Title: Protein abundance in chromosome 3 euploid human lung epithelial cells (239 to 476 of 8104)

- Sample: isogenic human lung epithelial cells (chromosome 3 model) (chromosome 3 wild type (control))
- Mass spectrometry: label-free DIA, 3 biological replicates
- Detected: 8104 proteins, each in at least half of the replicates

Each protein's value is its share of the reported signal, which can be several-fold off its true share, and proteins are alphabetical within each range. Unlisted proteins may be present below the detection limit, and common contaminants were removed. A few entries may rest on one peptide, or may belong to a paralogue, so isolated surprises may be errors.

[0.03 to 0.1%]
symbol,accession
ACLY,P53396
ACO2,Q99798
ACTA1,P68133
ACTR3,P61158
AHSA1,O95433
AK2,P54819
ANP32A,P39687
ANP32B,Q92688
APEX1,P27695
APRT,P07741
ARF4,P18085
ARHGDIA,P52565
ATIC,P31939
ATP1A1,P05023
ATP1B3,P54709
ATP5MF,P56134
ATP5MG,O75964
ATP5PD,O75947
ATP5PO,P48047
BANF1,O75531
BSG,P35613
CALU,O43852
CAPZA2,P47755
CAST,P20810
CBR1,P16152
CCNYL2,Q5T2Q4
CCT2,P78371
CCT4,P50991
CCT5,P48643
CCT6A,P40227
CCT8,P50990
CDC27,P30260
CDC42,P60953
CLNS1A,P54105
CLTCL1,P53675
COPB2,P35606
CPNE1,Q99829
CS,O75390
CSTB,P04080
CTSB,P07858
CTSD,P07339
DARS1,P14868
DDOST,P39656
DDT,P30046
DDX3X,O00571
DDX42,Q86XP3
DHX9,Q08211
DSP,P15924
DSTN,P60981
EBP,Q15125
EIF2S1,P05198
EIF2S2,P20042
EIF2S3,P41091
EIF3A,Q14152
EIF3B,P55884
EIF3C,Q99613
EIF4H,Q15056
ELOB,Q15370
EPPK1,P58107
ERP29,P30040
ETHE1,O95571
EZR,P15311
FABP5,Q01469
FARSA,Q9Y285
FASN,P49327
FAU,P62861
FBL,P22087
FEN1,P39748
FKBP3,Q00688
FKBP4,Q02790
FKBP5,Q13451
FN1,P02751
FSCN1,Q16658
G3BP1,Q13283
G6PD,P11413
GANAB,Q14697
GARS1,P41250
GART,P22102
GDI2,P50395
GLO1,Q04760
GMPR2,Q9P2T1
GOT2,P00505
GSS,P48637
H1-0,P07305
H1-3,P16402
H2AC21,Q8IUE6
H2AZ1,P0C0S5
HADHB,P55084
HARS1,P12081
HAS1,Q92839
HEXB,P07686
HINT1,P49773
HM13,Q8TCT9
HMGA1,P17096
HMGB1,P09429
HMGCS1,Q01581
HNRNPA0,Q13151
HNRNPAB,Q99729
HNRNPDL,O14979
HNRNPF,P52597
HNRNPL,P14866
HNRNPR,O43390
HSP90AB4P,Q58FF6
HSPA4,P34932
HSPH1,Q92598
IDH2,P48735
ILF3,Q12906
IPO5,O00410
IQGAP1,P46940
ITGB4,P16144
KARS1,Q15046
KHSRP,Q92945
KPNB1,Q14974
LAMP1,P11279
LAMP2,P13473
LGALS1,P09382
LMNB1,P20700
LMNB2,Q03252
LRPPRC,P42704
LRRC59,Q96AG4
LTA4H,P09960
MAP4,P27816
MARS1,P56192
MATR3,P43243
MCM2,P49736
MCM3,P25205
MGST1,P10620
MT-CO2,P00403
MYH10,P35580
MYL6B,P14649
MYL9,P24844
NACA,E9PAV3
NARS1,O43776
NCKAP1,Q9Y2A7
NME1,P15531
NOP58,Q9Y2X3
NRAS,P01111
OAT,P04181
OTUB1,Q96FW1
PABPC1,P11940
PABPC4,Q13310
PAFAH1B2,P68402
PAICS,P22234
PCNA,P12004
PDCD6IP,Q8WUM4
PDHA1,P08559
PDIA4,P13667
PDLIM1,O00151
PDLIM7,Q9NR12
PDXDC1,Q6P996
PEBP1,P30086
PHB1,P35232
PHB2,Q99623
PLS3,P13797
PPA1,Q15181
PPM1H,Q9ULR3
PPP1CA,P62136
PRDX3,P30048
PRKDC,P78527
PRMT1,Q99873
PRPF19,Q9UMS4
PRPF8,Q6P2Q9
PSAP,P07602
PSAT1,Q9Y617
PSMA4,P25789
PSMA7,O14818
PSMB6,P28072
PSME1,Q06323
PTMA,P06454
PYGB,P11216
PYGM,P11217
RAB10,P61026
RAB1B,Q9H0U4
RANBP1,P43487
RBBP4,Q09028
RBM39,Q14498
RBMX,P38159
RHOC,P08134
RNF169,Q8NCN4
RNH1,P13489
RPL21,P46778
RPL32,P62910
RPL35A,P18077
RPL36A,P83881
RPL38,P63173
RPL5,P46777
RPLP1,P05386
RPS17,P08708
RPS23,P62266
RPS24,P62847
RPS27L,Q71UM5
RTN4,Q9NQC3
S100A14,Q9HCY8
SDR39U1,Q9NRG7
SERPINB5,P36952
SERPINH1,P50454
SF3B1,O75533
SFXN1,Q9H9B4
SHMT2,P34897
SNRNP70,P08621
SNRPB,P14678
SNRPD2,P62316
SNRPGP15,A8MWD9
SNU13,P55769
SQOR,Q9Y6N5
SRM,P19623
SRSF2,Q01130
SRSF6,Q13247
SRSF7,Q16629
SSRP1,Q08945
ST13,P50502
STIP1,P31948
STMN1,P16949
SUB1,P53999
SUPT16H,Q9Y5B9
TACC3,Q9Y6A5
TAF15,Q92804
TALDO1,P37837
TARS1,P26639
TCP1,P17987
TOMM22,Q9NS69
TOP1,P11387
TPM3,P06753
TRAP1,Q12931
TRIM29,Q14134
TUBB8,Q3ZCM7
TUFM,P49411
TXNDC17,Q9BRA2
U2AF2,P26368
UBE2N,P61088
USP14,P54578
VCP,P55072
VDAC2,P45880
VPS35,Q96QK1
WDR1,O75083
XRCC5,P13010
YWHAG,P61981
ZNF840P,A6NDX5